nuoC NADH-quinone oxidoreductase subunit C in Mycobacterium tuberculosis

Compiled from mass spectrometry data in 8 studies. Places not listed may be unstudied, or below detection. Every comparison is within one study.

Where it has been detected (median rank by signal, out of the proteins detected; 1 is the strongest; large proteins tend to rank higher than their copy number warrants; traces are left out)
- cultured cells  no. 590 of 2100 (8 studies, middle half 520 to 680)

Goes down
- zinc-limited vs zinc-replete medium, in Mycobacterium tuberculosis H37Rv cultures in Sauton's medium: 3.1× (n=3)
- streptomycin and telaprevir vs streptomycin alone, in culture supernatant of Mycobacterium tuberculosis: 1.7× (n=3)